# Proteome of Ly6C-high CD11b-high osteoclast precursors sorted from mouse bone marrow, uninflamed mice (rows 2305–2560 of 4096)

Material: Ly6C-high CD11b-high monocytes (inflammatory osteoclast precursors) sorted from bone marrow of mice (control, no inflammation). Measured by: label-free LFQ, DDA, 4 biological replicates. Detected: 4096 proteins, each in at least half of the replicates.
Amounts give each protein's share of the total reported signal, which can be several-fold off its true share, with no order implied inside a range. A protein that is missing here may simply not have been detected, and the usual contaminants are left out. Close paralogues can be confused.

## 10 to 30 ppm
gene	protein id	protein name
Aaas	P58742	Aladin
Aacs	Q9D2R0	Acetoacetyl-CoA synthetase
Aatf	Q9JKX4	Protein AATF
Acadsb	Q9DBL1	Short/branched chain specific acyl-CoA dehydrogenase, mitochondrial
Acot2	Q9QYR9	Acyl-coenzyme A thioesterase 2, mitochondrial
Adap1	E9PY16	ArfGAP with dual PH domains 1
Aftph	Q80WT5	Aftiphilin
Agfg2	Q80WC7	Arf-GAP domain and FG repeat-containing protein 2
Agk	Q9ESW4	Acylglycerol kinase, mitochondrial
Aif1	O70200	Allograft inflammatory factor 1
Akr7a2	Q8CG76	Aflatoxin B1 aldehyde reductase member 2
Ampd2	Q9DBT5	AMP deaminase 2
Ap3s1	Q9DCR2	AP-3 complex subunit sigma-1
Apool	Q78IK4	MICOS complex subunit Mic27
Arhgap25	Q8BYW1	Rho GTPase-activating protein 25
Arl1	P61211	ADP-ribosylation factor-like protein 1
Arpc5l	Q9D898	Actin-related protein 2/3 complex subunit 5-like protein
Asap1	Q9QWY8	Arf-GAP with SH3 domain, ANK repeat and PH domain-containing protein 1
Atad1	Q9D5T0	Outer mitochondrial transmembrane helix translocase
Atad2	Q8CDM1	ATPase family AAA domain-containing protein 2
Aurkb	O70126	Aurora kinase B
Bag1	Q60739	BAG family molecular chaperone regulator 1
Bak1	O08734	Bcl-2 homologous antagonist/killer
Bccip	Q9CWI3	BRCA2 and CDKN1A-interacting protein
Brcc3	P46737	Lys-63-specific deubiquitinase BRCC36
Btaf1	E9QAE3	B-TFIID TATA-box binding protein associated factor 1
Bzw2	Q91VK1	eIF5-mimic protein 1
Cars1	Q9ER72	Cysteine--tRNA ligase, cytoplasmic
Cd180	Q62192	CD180 antigen
Cd47	Q61735	Leukocyte surface antigen CD47
Cdk5rap3	Q99LM2	CDK5 regulatory subunit-associated protein 3
Cdk6	Q64261	Cyclin-dependent kinase 6
Cdkn1b	P46414	Cyclin-dependent kinase inhibitor 1B
Cenpx	Q8C4X1	Centromere protein X
Cep43	Q66JX5	Centrosomal protein 43
Cfdp1	O88271	Craniofacial development protein 1
Chmp6	P0C0A3	Charged multivesicular body protein 6
Ckb	Q04447	Creatine kinase B-type
Cnot10	Q8BH15	CCR4-NOT transcription complex subunit 10
Cnot3	Q8K0V4	CCR4-NOT transcription complex subunit 3
Commd9	Q8K2Q0	COMM domain-containing protein 9
Comtd1	Q8BIG7	Catechol O-methyltransferase domain-containing protein 1
Cops7a	Q9CZ04	COP9 signalosome complex subunit 7a
Cpox	P36552	Oxygen-dependent coproporphyrinogen-III oxidase, mitochondrial
Cpt2	P52825	Carnitine O-palmitoyltransferase 2, mitochondrial
Creld2	Q9CYA0	Protein disulfide isomerase Creld2
Cstf1	Q99LC2	Cleavage stimulation factor subunit 1
Cstf3	Q99LI7	Cleavage stimulation factor subunit 3
Ctdsp1	P58466	Carboxy-terminal domain RNA polymerase II polypeptide A small phosphatase 1
Ctnnd1	P30999	Catenin delta-1
Cul2	Q9D4H8	Cullin-2
Cux1	P53564	Homeobox protein cut-like 1
Cxxc1	Q9CWW7	CXXC-type zinc finger protein 1
Cyfip2	Q5SQX6	Cytoplasmic FMR1-interacting protein 2
Cyp4f16	Q99N17	Cytochrome P450 CYP4F16
Daglb	Q91WC9	Diacylglycerol lipase-beta
Dcp1a	Q91YD3	mRNA-decapping enzyme 1A
Dcxr	Q91X52	L-xylulose reductase
Ddx3y	Q62095	ATP-dependent RNA helicase DDX3Y
Dhx30	Q99PU8	ATP-dependent RNA helicase DHX30
Dhx8	A2A4P0	ATP-dependent RNA helicase DHX8
Dnttip2	Q8R2M2	Deoxynucleotidyltransferase terminal-interacting protein 2
Ech1	O35459	Delta(3,5)-Delta(2,4)-dienoyl-CoA isomerase, mitochondrial
Edc3	Q8K2D3	Enhancer of mRNA-decapping protein 3
Eif2ak2	Q03963	Interferon-induced, double-stranded RNA-activated protein kinase
Ep400	Q8CHI8	E1A-binding protein p400
Etv6	P97360	Transcription factor ETV6
Exosc5	Q9CRA8	Exosome complex component RRP46
Faf2	Q3TDN2	FAS-associated factor 2
Fam98b	Q80VD1	Protein FAM98B
Fbll1	Q80WS3	RNA 2'-O-methyltransferase FBLL1
Fbln1	Q08879	Fibulin-1
Fhip2a	Q8CDM8	FHF complex subunit HOOK interacting protein 2A
Fryl	F8VQ05	FRY like transcription coactivator
Gba1	P17439	Lysosomal acid glucosylceramidase
Gbf1	Q6DFZ1	Golgi-specific brefeldin A-resistance guanine nucleotide exchange factor 1
Gclm	O09172	Glutamate--cysteine ligase regulatory subunit
Glb1	P23780	Beta-galactosidase
Gmppa	Q922H4	Mannose-1-phosphate guanylyltransferase regulatory subunit alpha
Golga2	Q921M4	Golgin subfamily A member 2
Grhpr	Q91Z53	Glyoxylate reductase/hydroxypyruvate reductase
Gsk3b	Q9WV60	Glycogen synthase kinase-3 beta
Hdhd2	Q3UGR5	Haloacid dehalogenase-like hydrolase domain-containing protein 2
Heatr5b	Q8C547	HEAT repeat-containing protein 5B
Hectd3	Q3U487	E3 ubiquitin-protein ligase HECTD3
Hells	Q60848	Lymphocyte-specific helicase
Hgs	Q99LI8	Hepatocyte growth factor-regulated tyrosine kinase substrate
Hibadh	Q99L13	3-hydroxyisobutyrate dehydrogenase, mitochondrial
Hip1	Q8VD75	Huntingtin-interacting protein 1
Hirip3	Q8BLH7	HIRA-interacting protein 3
Hmgn5	Q9JL35	High mobility group nucleosome-binding domain-containing protein 5
Hpx	Q91X72	Hemopexin
Hspa4l	P48722	Heat shock 70 kDa protein 4L
Htatip2	Q9Z2G9	Protein HTATIP2
Iah1	Q9DB29	Isoamyl acetate-hydrolyzing esterase 1 homolog
Incenp	Q9WU62	Inner centromere protein
Inf2	Q0GNC1	Inverted formin-2
Irf3	P70671	Interferon regulatory factor 3
Isg15	Q64339	Ubiquitin-like protein ISG15
Kifc1	Q9QWT9	Kinesin-like protein KIFC1
Klc1	O88447	Kinesin light chain 1
Klhdc4	Q921I2	Kelch domain-containing protein 4
Kpna1	Q60960	Importin subunit alpha-5
Kpna3	O35344	Importin subunit alpha-4
Krr1	Q8BGA5	KRR1 small subunit processome component homolog
Kyat3	Q71RI9	Kynurenine--oxoglutarate transaminase 3
Larp7	Q05CL8	La-related protein 7
Lemd3	Q9WU40	Inner nuclear membrane protein Man1
Lipa	Q9Z0M5	Lysosomal acid lipase/cholesteryl ester hydrolase
Lmf2	Q8C3X8	Lipase maturation factor 2
Ly9	Q01965	T-lymphocyte surface antigen Ly-9
Lypla1	P97823	Acyl-protein thioesterase 1
Madd	Q80U28	MAP kinase-activating death domain protein
Magt1	Q9CQY5	Dolichyl-diphosphooligosaccharide--protein glycosyltransferase subunit MAGT1
Manba	Q8K2I4	Beta-mannosidase
Map2k4	P47809	Dual specificity mitogen-activated protein kinase kinase 4
Map3k20	Q9ESL4	Mitogen-activated protein kinase kinase kinase 20
Max	P28574	Protein max
Mbd2	Q9Z2E1	Methyl-CpG-binding domain protein 2
Mcl1	P97287	Induced myeloid leukemia cell differentiation protein Mcl-1 homolog
Med23	Q80YQ2	Mediator of RNA polymerase II transcription subunit 23
Memo1	Q91VH6	Protein MEMO1
Mepce	Q8K3A9	7SK snRNA methylphosphate capping enzyme
Mff	Q6PCP5	Mitochondrial fission factor
Mgat1	P27808	Alpha-1,3-mannosyl-glycoprotein 2-beta-N-acetylglucosaminyltransferase
Mia2	Q91ZV0	Melanoma inhibitory activity protein 2
Mix23	Q8R3Q6	Protein MIX23
Mob4	Q6PEB6	MOB-like protein phocein
Mocs3	A2BDX3	Adenylyltransferase and sulfurtransferase MOCS3
Mpc1	P63030	Mitochondrial pyruvate carrier 1
Mrpl11	Q9CQF0	Large ribosomal subunit protein uL11m
Mrps27	Q8BK72	Small ribosomal subunit protein mS27
Mycbp	Q9EQS3	c-Myc-binding protein
Myd88	P22366	Myeloid differentiation primary response protein MyD88
Myl1/Myl3	P05977	Myosin light chain 1/3, skeletal muscle isoform
Myo1c	Q9WTI7	Unconventional myosin-Ic
Naa40	Q8VE10	N-alpha-acetyltransferase 40
Naglu	O88325	Alpha-N-acetylglucosaminidase
Naip2	Q9QUK4	Baculoviral IAP repeat-containing protein 1b
Ncapg2	Q6DFV1	Condensin-2 complex subunit G2
Ncoa5	Q91W39	Nuclear receptor coactivator 5
Ndc1	Q8VCB1	Nucleoporin NDC1
Ndufa7	Q9Z1P6	NADH dehydrogenase [ubiquinone] 1 alpha subcomplex subunit 7
Ndufb5	Q9CQH3	NADH dehydrogenase [ubiquinone] 1 beta subcomplex subunit 5, mitochondrial
Ndufb6	Q3UIU2	NADH dehydrogenase [ubiquinone] 1 beta subcomplex subunit 6
Nemf	Q8CCP0	Ribosome quality control complex subunit NEMF
Nif3l1	Q9EQ80	NIF3-like protein 1
Nip7	Q9CXK8	60S ribosome subunit biogenesis protein NIP7 homolog
Nit1	Q8VDK1	Deaminated glutathione amidase
Nit2	Q9JHW2	Omega-amidase NIT2
Nlrx1	Q3TL44	NLR family member X1
Nsd3	Q6P2L6	Histone-lysine N-methyltransferase NSD3
Nudcd2	Q9CQ48	NudC domain-containing protein 2
Ociad1	Q9CRD0	OCIA domain-containing protein 1
Os9	Q8K2C7	Protein OS-9
Otud4	B2RRE7	OTU domain-containing protein 4
Paox	Q8C0L6	Peroxisomal N(1)-acetyl-spermine/spermidine oxidase
Pccb	Q99MN9	Propionyl-CoA carboxylase beta chain, mitochondrial
Pdia5	Q921X9	Protein disulfide-isomerase A5
Pfdn5	Q9WU28	Prefoldin subunit 5
Pfdn6	Q03958	Prefoldin subunit 6
Pgrmc1	O55022	Membrane-associated progesterone receptor component 1
Phf6	Q9D4J7	PHD finger protein 6
Pik3r6	Q3U6Q4	Phosphoinositide 3-kinase regulatory subunit 6
Pip4k2a	O70172	Phosphatidylinositol 5-phosphate 4-kinase type-2 alpha
Pip4k2b	Q80XI4	Phosphatidylinositol 5-phosphate 4-kinase type-2 beta
Pip4p1	Q3TWL2	Type 1 phosphatidylinositol 4,5-bisphosphate 4-phosphatase
Plch1	Q4KWH5	1-phosphatidylinositol 4,5-bisphosphate phosphodiesterase eta-1
Pnpt1	Q8K1R3	Polyribonucleotide nucleotidyltransferase 1, mitochondrial
Pola2	P33611	DNA polymerase alpha subunit B
Ppat	Q8CIH9	Amidophosphoribosyltransferase
Ppie	Q9QZH3	Peptidyl-prolyl cis-trans isomerase E
Ppp4c	P97470	Serine/threonine-protein phosphatase 4 catalytic subunit
Prim1	P20664	DNA primase small subunit
Prkaa1	Q5EG47	5'-AMP-activated protein kinase catalytic subunit alpha-1
Prp4k	Q61136	Serine/threonine-protein kinase PRP4 homolog
Psmg1	Q9JK23	Proteasome assembly chaperone 1
Psmg2	Q9EST4	Proteasome assembly chaperone 2
Psmg3	Q9CZH3	Proteasome assembly chaperone 3
Ptgr2	Q8VDQ1	Prostaglandin reductase 2
Q80X32	Q80X32	UPF0461 protein C5orf24 homolog
Rab11fip1	Q9D620	Rab11 family-interacting protein 1
Rab3d	P35276	Ras-related protein Rab-3D
Rab4b	Q91ZR1	Ras-related protein Rab-4B
Ranbp9	P69566	Ran-binding protein 9
Rbm6	S4R1W5	RNA binding motif protein 6
Rbm7	Q9CQT2	RNA-binding protein 7
Rbx1	P62878	E3 ubiquitin-protein ligase RBX1
Rcl1	Q9JJT0	RNA 3'-terminal phosphate cyclase-like protein
Rdh11	Q9QYF1	Retinol dehydrogenase 11
Rexo4	Q6PAQ4	RNA exonuclease 4
Ripor2	Q80U16	Rho family-interacting cell polarization regulator 2
Rmnd5a	Q80YQ8	E3 ubiquitin-protein ligase RMND5A
Rnf114	Q9ET26	E3 ubiquitin-protein ligase RNF114
Rnf40	Q3U319	E3 ubiquitin-protein ligase BRE1B
Rock2	P70336	Rho-associated protein kinase 2
Rpf2	Q9JJ80	Ribosome production factor 2 homolog
Rpp30	O88796	Ribonuclease P protein subunit p30
Rprd2	Q6NXI6	Regulation of nuclear pre-mRNA domain-containing protein 2
Rrp9	Q91WM3	U3 small nucleolar RNA-interacting protein 2
Sec11c	Q9D8V7	Signal peptidase complex catalytic subunit SEC11C
Sec16a	E9QAT4	Protein transport protein Sec16A
Sec61g	P60060	Protein transport protein Sec61 subunit gamma
Sec63	Q8VHE0	Translocation protein SEC63 homolog
Selenof	Q9ERR7	Selenoprotein F
Setd2	E9Q5F9	Histone-lysine N-methyltransferase SETD2
Sf3b4	Q8QZY9	Splicing factor 3B subunit 4
Sgpp1	Q9JI99	Sphingosine-1-phosphate phosphatase 1
Sh3gl1	Q62419	Endophilin-A2
Skic2	Q6NZR5	Superkiller complex protein 2
Slc25a20	Q9Z2Z6	Mitochondrial carnitine/acylcarnitine carrier protein
Slc39a7	Q31125	Zinc transporter SLC39A7
Smndc1	Q8BGT7	Survival of motor neuron-related-splicing factor 30
Snrpf	P62307	Small nuclear ribonucleoprotein F
Snx27	Q3UHD6	Sorting nexin-27
Snx9	Q91VH2	Sorting nexin-9
Spag7	Q7TNE3	Sperm-associated antigen 7
Spcs1	Q9D958	Signal peptidase complex subunit 1
Spi1	P17433	Transcription factor PU.1
Srp9	P49962	Signal recognition particle 9 kDa protein
Stk11ip	Q3TAA7	Serine/threonine-protein kinase 11-interacting protein
Stx4	P70452	Syntaxin-4
Suz12	Q80U70	Polycomb protein Suz12
Sypl1	O09117	Synaptophysin-like protein 1
Tbl3	Q8C4J7	Transducin beta-like protein 3
Tfip11	Q9ERA6	Tuftelin-interacting protein 11
Timm9	Q9WV98	Mitochondrial import inner membrane translocase subunit Tim9
Tmed4	Q8R1V4	Transmembrane emp24 domain-containing protein 4
Tmem165	P52875	Putative divalent cation/proton antiporter TMEM165
Tmem205	Q91XE8	Transmembrane protein 205
Tmx4	Q8C0L0	Thioredoxin-related transmembrane protein 4
Trappc13	Q3TIR1	Trafficking protein particle complex subunit 13
Trip13	Q3UA06	Pachytene checkpoint protein 2 homolog
Trmt2a	Q8BNV1	tRNA (uracil-5-)-methyltransferase homolog A
Tsg101	Q61187	Tumor susceptibility gene 101 protein
Ttll12	Q3UDE2	Tubulin--tyrosine ligase-like protein 12
Txndc17	Q9CQM5	Thioredoxin domain-containing protein 17
Ube3a	O08759	Ubiquitin-protein ligase E3A
Ubqln1	Q8R317	Ubiquilin-1
Unc93b1	Q8VCW4	Protein unc-93 homolog B1
Usp19	Q3UJD6	Ubiquitin carboxyl-terminal hydrolase 19
Utp14a	Q640M1	U3 small nucleolar RNA-associated protein 14 homolog A
Utp18	Q5SSI6	U3 small nucleolar RNA-associated protein 18 homolog
Vav3	Q9R0C8	Guanine nucleotide exchange factor VAV3
Vrk2	Q8BN21	Serine/threonine-protein kinase VRK2
Vrk3	Q8K3G5	Serine/threonine-protein kinase VRK3
Wapl	Q65Z40	Wings apart-like protein homolog
Wdfy1	E9Q4P1	WD repeat and FYVE domain-containing protein 1
Wdr18	Q4VBE8	WD repeat-containing protein 18
Whr1	Q9JHN8	Winged helix repair factor 1
Wnk1	P83741	Serine/threonine-protein kinase WNK1
Xpo5	Q924C1	Exportin-5
Xpo7	Q9EPK7	Exportin-7
Znf740	Q6NZQ6	Zinc finger protein 740
Zpr1	Q62384	Zinc finger protein ZPR1
Zw10	O54692	Centromere/kinetochore protein zw10 homolog